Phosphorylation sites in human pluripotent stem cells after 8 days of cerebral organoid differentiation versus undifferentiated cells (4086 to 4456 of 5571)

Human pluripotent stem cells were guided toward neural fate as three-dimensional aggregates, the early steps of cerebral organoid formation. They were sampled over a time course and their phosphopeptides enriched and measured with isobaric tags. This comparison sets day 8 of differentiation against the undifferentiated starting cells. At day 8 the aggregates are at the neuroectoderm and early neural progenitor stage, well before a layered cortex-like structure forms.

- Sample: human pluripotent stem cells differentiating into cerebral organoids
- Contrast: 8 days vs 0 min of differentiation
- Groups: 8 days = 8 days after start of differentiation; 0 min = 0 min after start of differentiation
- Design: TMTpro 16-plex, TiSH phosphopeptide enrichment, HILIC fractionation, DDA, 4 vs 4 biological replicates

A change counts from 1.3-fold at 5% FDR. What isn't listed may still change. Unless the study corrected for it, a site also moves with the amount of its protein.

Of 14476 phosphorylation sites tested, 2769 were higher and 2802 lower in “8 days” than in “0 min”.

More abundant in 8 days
gene_name	residue	accession	factor
ICA1L	S293	Q8NDH6	1.5-fold
CTNNB1	S191	P35222	1.5-fold
PPFIA1	T1159	Q13136	1.5-fold
ZBTB34	T467	Q8NCN2	1.5-fold
RBMX2	S188	Q9Y388	1.5-fold
BUD13	S28	Q9BRD0	1.5-fold
NECTIN2	T410	Q92692	1.5-fold
SIK3	T469	Q9Y2K2	1.5-fold
SPIRE2	S442	Q8WWL2	1.5-fold
MPDZ	S1283	O75970	1.5-fold
EEF1AKMT2	S21	Q5JPI9	1.5-fold
ARHGEF11	S1480	O15085	1.5-fold
HAUS6	S908	Q7Z4H7	1.5-fold
RALGPS2	T361	Q86X27	1.5-fold
NEK9	S331	Q8TD19	1.5-fold
HDGF	S165	P51858	1.5-fold
RABEP1	S410	Q15276	1.5-fold
C2CD5	S662	Q86YS7	1.5-fold
KIAA1109	S1323	A0A7P0T938	1.5-fold
RB1CC1	S237	Q8TDY2	1.5-fold
LBR	S99	Q14739	1.5-fold
SLC4A8	S1050	Q2Y0W8	1.5-fold
SCAF1	S734	Q9H7N4	1.5-fold
NKTR	S775	P30414	1.5-fold
GAPVD1	S892	Q14C86	1.5-fold
CDC42BPA	S1654	Q5VT25	1.5-fold
SLITRK4	S741	Q8IW52	1.5-fold
PKP4	S281	Q99569	1.5-fold
ATP11A	S740	P98196	1.5-fold
RAD23B	S160	P54727	1.5-fold
PIK3C2B	S155	O00750	1.5-fold
SAFB	S761	Q15424	1.5-fold
PLEKHA4	S575	Q9H4M7	1.5-fold
AGAP1	S521	Q9UPQ3	1.5-fold
DVL2	S169	O14641	1.5-fold
DLG5	S1000	Q8TDM6	1.5-fold
MAP3K1	S21	Q13233	1.5-fold
VAPB	S160	O95292	1.5-fold
SBNO1	S214	A3KN83	1.5-fold
ALS2	S483	Q96Q42	1.5-fold
BCLAF1	S315	Q9NYF8	1.5-fold
FAM117A	T299	Q9C073	1.5-fold
SRSF12	S199	Q8WXF0	1.5-fold
MIEF1	S59	B0QY95	1.5-fold
PPP1R12A	S445	O14974	1.5-fold
SEC31A	S527	O94979	1.5-fold
PLCD1	S460	P51178	1.5-fold
POGZ	S1364	Q7Z3K3	1.5-fold
FAM65A	S42	H3BV02	1.5-fold
RAPGEF2	S960	Q9Y4G8	1.5-fold
CHAMP1	S308	Q96JM3	1.5-fold
KCTD15	S38	Q96SI1	1.5-fold
AFF4	S836	Q9UHB7	1.5-fold
MKL1	T450	E7ER32	1.5-fold
THOC1	S560	A0A087WWS1	1.5-fold
ACIN1	T414	Q9UKV3	1.5-fold
ABI2	S183	Q9NYB9	1.5-fold
SSH2	S487	Q76I76	1.5-fold
LARP6	S396	Q9BRS8	1.5-fold
ZNF608	S1453	Q9ULD9	1.5-fold
REPS1	S272	Q96D71	1.5-fold
AKT1	S129	P31749	1.5-fold
MTDH	S457	Q86UE4	1.5-fold
CHAMP1	S204	Q96JM3	1.5-fold
HDGFL2	S608	Q7Z4V5	1.5-fold
PDPK1	T245	O15530	1.5-fold
PHF6	S145	Q8IWS0	1.5-fold
IGFBP5	S116	P24593	1.5-fold
PACS2	S453	Q86VP3	1.5-fold
HDGFL3	S178	Q9Y3E1	1.5-fold
TNIP1	S266	Q15025	1.5-fold
RABL6	S640	Q3YEC7	1.5-fold
NFATC4	S311	Q14934	1.5-fold
MAP4	T927	P27816	1.5-fold
MSI1	S15	O43347	1.5-fold
KLF3	T253	P57682	1.5-fold
TPD52L2	T23	O43399	1.5-fold
NAP1L4	S121	Q99733	1.5-fold
ADARB1	S26	P78563	1.5-fold
NEK3	S355	P51956	1.5-fold
MSL2	S345	Q9HCI7	1.5-fold
IFT22	S137	Q9H7X7	1.5-fold
SNTB2	S110	Q13425	1.5-fold
AKAP13	S1602	Q12802	1.5-fold
EPB41L1	S541	Q9H4G0	1.5-fold
DLG4	S295	P78352	1.5-fold
TBC1D14	S91	Q9P2M4	1.5-fold
MARCKSL1	T54	P49006	1.5-fold
GIT1	S410	Q9Y2X7	1.5-fold
MPZL1	Y263	O95297	1.5-fold
IPO11	S343	Q9UI26	1.5-fold
SYMPK	S1171	Q92797	1.5-fold
RBBP6	S960	Q7Z6E9	1.5-fold
YEATS2	S465	Q9ULM3	1.5-fold
BCL9	S687	O00512	1.5-fold
PLCD1	T457	P51178	1.5-fold
RADIL	S393	Q96JH8	1.5-fold
NEFH	S648	P12036	1.5-fold
ZNF609	S1313	O15014	1.5-fold
PRKDC	S4026	P78527	1.5-fold
IGF2BP3	T528	O00425	1.5-fold
N4BP1	S288	O75113	1.5-fold
AFTPH	S518	Q6ULP2	1.5-fold
MAGOH	S106	P61326	1.5-fold
HNRNPD	S83	Q14103	1.5-fold
CWC22	S61	Q9HCG8	1.5-fold
RBMX	S261	P38159	1.5-fold
CLDN3	S203	O15551	1.5-fold
GATM	S38	P50440	1.5-fold
HDAC9	S451	Q9UKV0	1.5-fold
USP47	T932	Q96K76	1.5-fold
PNN	S690	Q9H307	1.5-fold
CCDC82	S219	Q8N4S0	1.5-fold
RB1CC1	S261	Q8TDY2	1.5-fold
BET1	S50	O15155	1.5-fold
CEP170	S488	Q5SW79	1.5-fold
CEP170	T377	Q5SW79	1.5-fold
PPP1R3F	S547	Q6ZSY5	1.5-fold
PRPS2	T272	P11908	1.5-fold
NELFA	T365	Q9H3P2	1.5-fold
FAM156A	S11	Q8NDB6	1.5-fold
TTBK2	S786	Q6IQ55	1.5-fold
NUDT11	S162	Q96G61	1.5-fold
BAP1	S597	Q92560	1.5-fold
GLCCI1	S107	Q86VQ1	1.5-fold
TP53BP1	S366	Q12888	1.5-fold
ZDHHC8	S606	Q9ULC8	1.5-fold
MAP3K20	S727	Q9NYL2	1.5-fold
CEP131	S89	Q9UPN4	1.5-fold
GIT2	S415	Q14161	1.5-fold
RBM12B	S638	Q8IXT5	1.5-fold
ANKRD54	S63	Q6NXT1	1.5-fold
AKAP13	S1565	Q12802	1.5-fold
PALLD	S1121	Q8WX93	1.5-fold
PSMD1	T311	Q99460	1.5-fold
YAP1	S127	P46937	1.5-fold
RABEP1	S407	Q15276	1.5-fold
PCM1	S65	Q15154	1.5-fold
FAM117A	S145	Q9C073	1.5-fold
RERE	S594	Q9P2R6	1.5-fold
ZFP37	S274	Q9Y6Q3	1.5-fold
MAML1	S303	Q92585	1.5-fold
MTFR1L	S103	Q9H019	1.5-fold
NFYA	S326	P23511	1.5-fold
PKP4	S512	Q99569	1.5-fold
ALDOA	S46	P04075	1.5-fold
LMNB2	S409	Q03252	1.5-fold
SZRD1	S107	Q7Z422	1.5-fold
ZC3H14	S515	Q6PJT7	1.5-fold
WNK1	S2140	Q9H4A3	1.4-fold
CLASP1	S572	Q7Z460	1.4-fold
RELL1	T261	Q8IUW5	1.4-fold
CNP	S170	P09543	1.4-fold
ARID4B	S296	Q4LE39	1.4-fold
SASH1	S137	O94885	1.4-fold
TPPP	S160	O94811	1.4-fold
CHD7	S2956	Q9P2D1	1.4-fold
RB1CC1	S257	Q8TDY2	1.4-fold
SMARCC2	S302	Q8TAQ2	1.4-fold
BUD13	T135	Q9BRD0	1.4-fold
RBMX	S219	P38159	1.4-fold
CCDC82	S220	Q8N4S0	1.4-fold
ACLY	S481	P53396	1.4-fold
NUMA1	S271	Q14980	1.4-fold
ARAP3	S1337	Q8WWN8	1.4-fold
SUPT16H	S1023	Q9Y5B9	1.4-fold
SPEN	T1619	Q96T58	1.4-fold
DCAF8	S130	Q5TAQ9	1.4-fold
CLASP1	S1223	Q7Z460	1.4-fold
DNM1	S778	Q05193	1.4-fold
LUZP1	S574	Q86V48	1.4-fold
MARCKS	S27	P29966	1.4-fold
PITPNC1	S299	Q9UKF7	1.4-fold
WIPF2	S282	Q8TF74	1.4-fold
PSMD1	S315	Q99460	1.4-fold
GTF3C3	S367	Q9Y5Q9	1.4-fold
EML3	S176	Q32P44	1.4-fold
SART1	T430	O43290	1.4-fold
ZFP36L2	S490	P47974	1.4-fold
CEP250	S2332	Q9BV73	1.4-fold
UHRF1BP1	S922	H7C1J4	1.4-fold
IGF2BP1	S181	Q9NZI8	1.4-fold
PHACTR4	T468	Q8IZ21	1.4-fold
TP53BP1	S1426	Q12888	1.4-fold
NCOA7	S211	Q8NI08	1.4-fold

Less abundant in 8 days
symbol	site	accession	factor
ATAD5	T590	Q96QE3	1.5-fold
INO80D	S359	Q53TQ3	1.5-fold
PDS5B	T1121	Q9NTI5	1.5-fold
PIEZO1	S1646	Q92508	1.5-fold
MIOS	S766	Q9NXC5	1.5-fold
JMJD1C	S435	A0A1W2PNZ9	1.5-fold
SRRM2	S1987	Q9UQ35	1.5-fold
INCENP	S263	Q9NQS7	1.5-fold
CHAF1A	S143	Q13111	1.5-fold
ARHGAP39	S173	Q9C0H5	1.5-fold
LRBA	T2062	P50851	1.5-fold
ARHGEF26	S124	Q96DR7	1.5-fold
TBC1D10A	S409	Q9BXI6	1.5-fold
TRMT1L	S612	Q7Z2T5	1.5-fold
AHCTF1	S2120	Q8WYP5	1.5-fold
RAB3GAP1	S919	Q15042	1.5-fold
AKAP12	S1328	Q02952	1.5-fold
SRRM2	S1984	Q9UQ35	1.5-fold
DENND1A	T923	Q8TEH3	1.5-fold
WASHC2A	S728	Q641Q2	1.5-fold
WRN	S1133	Q14191	1.5-fold
HIRIP3	T471	Q9BW71	1.5-fold
MACF1	S5422	Q9UPN3-2	1.5-fold
MIER1	S377	Q8N108	1.5-fold
MKI67	T1801	P46013	1.5-fold
RASGRF2	S718	O14827	1.5-fold
LARP1	S228	Q6PKG0	1.5-fold
UTP20	S2601	O75691	1.5-fold
AHNAK	S5763	Q09666	1.5-fold
PA2G4	T386	Q9UQ80	1.5-fold
PCDH1	S962	Q08174	1.5-fold
RECQL5	S815	O94762	1.5-fold
AP3B1	S671	O00203	1.5-fold
POLN	T160 and/or Y161	Q7Z5Q5	1.5-fold
PAK4	T187	O96013	1.5-fold
PSMG1	T31	O95456	1.5-fold
POLDIP3	S368	Q9BY77	1.5-fold
KMT2B	S2288	Q9UMN6	1.5-fold
TANK	S117	Q92844	1.5-fold
MICAL3	S1704	Q7RTP6	1.5-fold
CDC25C	S168	P30307	1.5-fold
USP9X	S2547	Q93008	1.5-fold
SAE1	S12	Q9UBE0	1.5-fold
PHIP	S911	Q8WWQ0	1.5-fold
EPHA1	S910	P21709	1.5-fold
FERMT2	S159	Q96AC1	1.5-fold
MEF2D	S444	Q14814	1.5-fold
CBX2	S302	Q14781	1.5-fold
MYBL2	T505	P10244	1.5-fold
EIF6	S243	P56537	1.5-fold
UIMC1	S402	Q96RL1	1.5-fold
CDCA5	S75	Q96FF9	1.5-fold
JMY	S115	Q8N9B5	1.5-fold
PRR36	S32	Q9H6K5	1.5-fold
VEZF1	S197	Q14119	1.5-fold
BCLAF1	S760	Q9NYF8	1.5-fold
DIS3L2	S31	Q8IYB7	1.5-fold
SIPA1L1	S1734	O43166	1.5-fold
UBAP2L	S116	Q14157	1.5-fold
SUV39H1	S391	O43463	1.5-fold
TRIM24	S811	O15164	1.5-fold
RPRD2	S1099	Q5VT52	1.5-fold
ZNF775	S531	Q96BV0	1.5-fold
SGO1	S468	Q5FBB7	1.5-fold
USP36	S614	Q9P275	1.5-fold
BAG6	T1080	P46379	1.5-fold
PALB2	S781	Q86YC2	1.5-fold
DNAI1	T699	Q9UI46	1.5-fold
POLA1	S209	P09884	1.5-fold
LARP1	T376	Q6PKG0	1.5-fold
INF2	T1187	Q27J81	1.5-fold
CEP170	S805	Q5SW79	1.5-fold
FAM83B	S466	Q5T0W9	1.5-fold
SRRM2	S1925	Q9UQ35	1.5-fold
TPX2	S738	Q9ULW0	1.5-fold
FLNA	S2284	P21333	1.5-fold
SIPA1L1	S1549	O43166	1.5-fold
UNC45A	T8	Q9H3U1	1.5-fold
BCL9L	S131	Q86UU0	1.5-fold
ZRANB2	S181	O95218	1.5-fold
MYSM1	S340	Q5VVJ2	1.5-fold
DDX54	S788	Q8TDD1	1.5-fold
ZNF318	T1847	Q5VUA4	1.5-fold
VPS8	S26	Q8N3P4	1.5-fold
ABCF1	S22	Q8NE71	1.5-fold
PRKCQ	S640	A0A087X0I9	1.5-fold
SMN1	S31	A0A1W2PRV5	1.5-fold
RBL1	S1009	P28749	1.5-fold
KMT2B	S844	Q9UMN6	1.5-fold
MPHOSPH8	S149	Q99549	1.5-fold
PCBP1	T255	Q15365	1.4-fold
NRBF2	S113	Q96F24	1.4-fold
SRSF7	S194	Q16629	1.4-fold
PRRC2C	S2143	Q9Y520	1.4-fold
CHTF18	S64	Q8WVB6	1.4-fold
CAMSAP3	S777	Q9P1Y5	1.4-fold
CDCA2	S98	Q69YH5	1.4-fold
JADE1	S703	Q6IE81	1.4-fold
ZMYND8	S444	Q9ULU4	1.4-fold
SMARCC1	S310	Q92922	1.4-fold
SHANK2	S40	H7C1X5	1.4-fold
OSBPL11	S181	Q9BXB4	1.4-fold
JADE1	S743	Q6IE81	1.4-fold
LRBA	S2064	P50851	1.4-fold
FGD6	S1288	Q6ZV73	1.4-fold
PALM2AKAP2	S383	Q9Y2D5	1.4-fold
FXR1	T511	P51114	1.4-fold
SRRM2	S353	Q9UQ35	1.4-fold
GTSE1	S594	Q9NYZ3	1.4-fold
LIG1	T195	P18858	1.4-fold
MIS18BP1	S304	Q6P0N0	1.4-fold
NUP98	S839	P52948	1.4-fold
EIF5B	S66	O60841	1.4-fold
APIP	S87	Q96GX9	1.4-fold
ECT2	S866	Q9H8V3	1.4-fold
PALM2AKAP2	S366	Q9Y2D5	1.4-fold
ACACA	S2343	Q13085	1.4-fold
TOP2A	S4	P11388	1.4-fold
AKAP9	S31	Q99996	1.4-fold
LRRC47	S431	Q8N1G4	1.4-fold
AASDH	S724	Q4L235	1.4-fold
GTSE1	S262	Q9NYZ3	1.4-fold
PRIM2	T470	P49643	1.4-fold
CIC	S1609	Q96RK0	1.4-fold
CARMIL2	S993	Q6F5E8	1.4-fold
RBBP6	S1705	Q7Z6E9	1.4-fold
PAPOLA	S27	P51003	1.4-fold
STAU2	T408	Q9NUL3	1.4-fold
SLC25A1	T155	P53007	1.4-fold
ARFGEF2	S1511	Q9Y6D5	1.4-fold
IMPDH2	S416	P12268	1.4-fold
EP300	S285	Q09472	1.4-fold
NUP62	S418	P37198	1.4-fold
SLX4	S601	Q8IY92	1.4-fold
ATXN2L	S390	Q8WWM7	1.4-fold
TRIM24	S41	O15164	1.4-fold
HNRNPC	S162	P07910	1.4-fold
MKI67	S827	P46013	1.4-fold
BAZ2A	S1783	Q9UIF9	1.4-fold
MKI67	T1355	P46013	1.4-fold
SRRM2	S1482	Q9UQ35	1.4-fold
ANKIB1	S737	Q9P2G1	1.4-fold
PHB2	S92	Q99623	1.4-fold
BCLAF1	S183	Q9NYF8	1.4-fold
SMTN	S304	P53814	1.4-fold
TRIOBP	S1955	Q9H2D6	1.4-fold
THRAP3	S253	Q9Y2W1	1.4-fold
SRRM2	S954	Q9UQ35	1.4-fold
MKI67	S605	P46013	1.4-fold
RAB13	S186	P51153	1.4-fold
ARHGEF2	S177	Q92974	1.4-fold
FAM83H	T883	Q6ZRV2	1.4-fold
DNMT1	S1095	P26358	1.4-fold
APEH	S187	P13798	1.4-fold
NARS1	S88	O43776	1.4-fold
JARID2	S78	Q92833	1.4-fold
SETD2	T2101	Q9BYW2	1.4-fold
AKAP10	S281	O43572	1.4-fold
NOLC1	S698	Q14978	1.4-fold
TICRR	T1105	Q7Z2Z1	1.4-fold
CCNT2	T479	O60583	1.4-fold
PGAM1	S31	P18669	1.4-fold
CAMKV	T419	Q8NCB2	1.4-fold
LIG1	S199	P18858	1.4-fold
MKI67	S2344	P46013	1.4-fold
BPTF	S2471	Q12830	1.4-fold
NUP98	S635	P52948	1.4-fold
DNMT3B	T43	Q9UBC3	1.4-fold
HAPSTR1	S167	Q14CZ0	1.4-fold
SLC4A1AP	S658	Q9BWU0	1.4-fold
MTMR12	S564	Q9C0I1	1.4-fold
NASP	S244	P49321	1.4-fold
MKI67	T1233	P46013	1.4-fold
ZNF320	S452	A2RRD8	1.4-fold
SRRM1	S752	Q8IYB3	1.4-fold
CDCA8	S154	Q53HL2	1.4-fold
ORC1	S199	Q13415	1.4-fold
ZNF483	S305	Q8TF39	1.4-fold
KIF21B	S1285	O75037	1.4-fold
VCL	T442	P18206	1.4-fold
WAPL	S226	Q7Z5K2	1.4-fold
DYNC1LI2	S194	O43237	1.4-fold
EAF2	S154	Q96CJ1	1.4-fold
RSF1	S1375	Q96T23	1.4-fold
CIT	S1432	O14578	1.4-fold
USP34	T3350	Q70CQ2	1.4-fold